Title: Saccharomyces cerevisiae Nucleoporin NUP2 (NUP2)

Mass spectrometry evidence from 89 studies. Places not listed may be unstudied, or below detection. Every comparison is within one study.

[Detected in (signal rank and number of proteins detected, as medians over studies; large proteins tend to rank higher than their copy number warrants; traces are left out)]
* cultured cells | no. 660 of 3000 (81 studies, middle half 450 to 850)
* colonies | no. 610 of 2500 (1 study)
* meiotic cells | no. 740 of 2600 (1 study)

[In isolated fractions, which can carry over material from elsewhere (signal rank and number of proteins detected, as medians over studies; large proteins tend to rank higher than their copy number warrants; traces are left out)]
* cultured cells, crude membranes | no. 380 of 3500 (1 study)
* cultured cells, soluble fraction | no. 510 of 2700 (2 studies, 430 to 590)
* cultured cells, 1,000 g pellet | no. 750 of 3900 (1 study)
* cultured cells, 6,000 g pellet | no. 790 of 4000 (1 study)
* cultured cells, 3,000 g pellet | no. 890 of 3900 (1 study)
* cultured cells, insoluble fraction | no. 830 of 3000 (2 studies, 730 to 930)
* cultured cells, chromatin | no. 1200 of 4300 (2 studies, 1200 to 1300)

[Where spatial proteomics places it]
* nuclear envelope | yeast cells

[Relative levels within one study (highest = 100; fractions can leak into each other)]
* fractions of cultured cells: whole 100, crude membranes 51, ER membranes, Rtn1 immunoisolation 48, carbonate-washed membranes 27
* fractions of cultured cells: 30 kDa filter retentate 100, 50 kDa filter retentate 97, 100 kDa filter retentate 39
* fractions of cultured cells: 1,000 g pellet 100, 3,000 g pellet 90, 6,000 g pellet 89, cytosol 52, down to 78,000 g pellet 3

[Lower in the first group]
* chromatin fraction of alpha-factor G1-arrested Saccharomyces cerevisiae cells | Zeocin vs untreated, in wild-type cells | 1.3-fold (n=3)
* Saccharomyces cerevisiae cells | ethanol vs glucose as carbon source, wild type | 1.5-fold (n=4)

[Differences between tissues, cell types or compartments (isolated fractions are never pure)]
* high-speed sedimentation fractions of cross-linked lysate of Saccharomyces cerevisiae cells expressing Myc-tagged Tpk3 | pellet vs supernatant fraction, unstressed | 1.7-fold higher (n=3)
* Saccharomyces cerevisiae cells expressing Elo3 bait grown in SCD complete medium | Elo3-isolated ER membranes vs whole cell lysate | 3.3-fold lower (n=3)
* Saccharomyces cerevisiae cells expressing Rtn1 bait grown in SCD complete medium | Rtn1-isolated ER membranes vs whole cell lysate | 4-fold lower (n=3)

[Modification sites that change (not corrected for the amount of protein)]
* S163 phosphorylation (P32499): Saccharomyces cerevisiae cells grown in SD medium | 8 days of starvation vs exponential growth, both untreated | quantified only in exponential untreated (n=3)
* S163 phosphorylation (P32499): Saccharomyces cerevisiae BY4741 cells | starvation vs exponential growth | 8.1-fold lower (n=2)
* S164 phosphorylation (P32499): Saccharomyces cerevisiae cells grown in SD medium | 8 days of starvation vs exponential growth, both untreated | quantified only in day 8 untreated (n=3)
* S165 phosphorylation (P32499): Saccharomyces cerevisiae cells grown in SD medium | 8 days of starvation vs exponential growth, both untreated | 1.7-fold lower (n=3)
* S165 phosphorylation (P32499): Saccharomyces cerevisiae wild-type cells grown in synthetic dextrose complete medium | nitrogen starvation vs exponential growth, wild type | 1.6-fold lower (n=6)
* S165 phosphorylation (P32499): Saccharomyces cerevisiae BY4741 cells | starvation vs exponential growth | 9.7-fold lower (n=2)
* S17 phosphorylation (P32499): Saccharomyces cerevisiae BY4741 cells | starvation vs exponential growth | 3.5-fold lower (n=2)
* S20 phosphorylation (P32499): Saccharomyces cerevisiae cells grown in synthetic dextrose complete medium | rim15 deletion vs wild type, both treated with rapamycin for 1 h | 2.6-fold higher (n=3)
* S20 phosphorylation (P32499): Saccharomyces cerevisiae cells grown in synthetic dextrose complete medium | rapamycin for 1 h vs untreated, in npr1 deletion cells | 1.6-fold lower (n=3)
* S20 phosphorylation (P32499): Saccharomyces cerevisiae cells grown in SD medium | PKA inhibitor vs untreated, in exponential growth | 2.8-fold lower (n=3)
* S20 phosphorylation (P32499): Saccharomyces cerevisiae cells grown in SD medium | 8 days of starvation vs exponential growth, both untreated | 1.9-fold higher (n=3)
* S20 phosphorylation (P32499): Saccharomyces cerevisiae wild-type cells grown in synthetic dextrose complete medium | nitrogen starvation vs exponential growth, wild type | 1.6-fold lower (n=6)
* S203 phosphorylation (P32499): Saccharomyces cerevisiae cells grown in synthetic dextrose complete medium | rapamycin for 1 h vs untreated, in npr1 deletion cells | 1.6-fold lower (n=3)
* S203 phosphorylation (P32499): Saccharomyces cerevisiae cells grown in SD medium | 8 days of starvation vs exponential growth, both untreated | 3.3-fold higher (n=3)
* S203 phosphorylation (P32499): Saccharomyces cerevisiae wild-type cells grown in synthetic dextrose complete medium | nitrogen starvation vs exponential growth, wild type | 1.6-fold lower (n=6)
* S203 phosphorylation (P32499): Saccharomyces cerevisiae BY4741 cells | starvation vs exponential growth | 1.9-fold lower (n=2)
* S219 phosphorylation (P32499): Saccharomyces cerevisiae wild-type cells grown in synthetic dextrose complete medium | nitrogen starvation vs exponential growth, wild type | 1.6-fold lower (n=6)
* S224 phosphorylation (P32499): Saccharomyces cerevisiae wild-type cells grown in synthetic dextrose complete medium | nitrogen starvation vs exponential growth, wild type | 2.2-fold lower (n=6)
* S284 phosphorylation (P32499): Saccharomyces cerevisiae cells grown in synthetic dextrose complete medium | rim15 deletion vs wild type, both treated with rapamycin for 1 h | 3.4-fold lower (n=3)
* S284 phosphorylation (P32499): Saccharomyces cerevisiae cells grown in SD medium | heat shock vs exponential growth, both untreated | quantified only in exponential untreated (n=3)
* S284 phosphorylation (P32499): Saccharomyces cerevisiae wild-type cells grown in synthetic dextrose complete medium | nitrogen starvation vs exponential growth, wild type | 2.1-fold lower (n=6)
* S317 phosphorylation (P32499): Saccharomyces cerevisiae wild-type cells grown in synthetic dextrose complete medium | nitrogen starvation vs exponential growth, wild type | 1.7-fold lower (n=6)
* S333 phosphorylation (P32499): Saccharomyces cerevisiae wild-type cells grown in synthetic dextrose complete medium | nitrogen starvation vs exponential growth, wild type | 2.3-fold lower (n=6)
* S351 phosphorylation (P32499): Saccharomyces cerevisiae wild-type cells grown in synthetic dextrose complete medium | nitrogen starvation vs exponential growth, wild type | 1.8-fold lower (n=6)
* S368 phosphorylation (P32499): Saccharomyces cerevisiae BY4741 cells | starvation vs exponential growth | 7.3-fold higher (n=2)
* S370 phosphorylation (P32499): Saccharomyces cerevisiae wild-type cells grown in synthetic dextrose complete medium | nitrogen starvation vs exponential growth, wild type | 1.5-fold lower (n=6)
* S399 phosphorylation (P32499): Saccharomyces cerevisiae BY4741 cells | starvation vs exponential growth | 2.5-fold higher (n=2)
* S55 phosphorylation (P32499): Saccharomyces cerevisiae wild-type cells grown in synthetic dextrose complete medium | nitrogen starvation vs exponential growth, wild type | 5.1-fold higher (n=6)
* S572 phosphorylation (P32499): Saccharomyces cerevisiae wild-type cells grown in synthetic dextrose complete medium | nitrogen starvation vs exponential growth, wild type | 1.5-fold higher (n=6)
* S572 phosphorylation (P32499): Saccharomyces cerevisiae BY4741 cells | starvation vs exponential growth | 2-fold lower (n=2)
* S66 phosphorylation (P32499): Saccharomyces cerevisiae cells grown in synthetic dextrose complete medium | rim15 deletion vs wild type, both treated with rapamycin for 1 h | 2.7-fold lower (n=3)
* S68 phosphorylation (P32499): Saccharomyces cerevisiae wild-type cells grown in synthetic dextrose complete medium | nitrogen starvation vs exponential growth, wild type | 3.2-fold lower (n=6)
* S84 phosphorylation (P32499): Saccharomyces cerevisiae cells grown in SD medium | 8 days of starvation vs exponential growth, both untreated | 3.9-fold higher (n=3)
* T392 phosphorylation (P32499): Saccharomyces cerevisiae cells grown in synthetic dextrose complete medium | rim15 deletion vs wild type, both treated with rapamycin for 1 h | 3.2-fold lower (n=3)
* T392 phosphorylation (P32499): Saccharomyces cerevisiae wild-type cells grown in synthetic dextrose complete medium | nitrogen starvation vs exponential growth, wild type | 1.8-fold lower (n=6)
* T392 phosphorylation (P32499): Saccharomyces cerevisiae BY4741 cells | starvation vs exponential growth | 5.2-fold higher (n=2)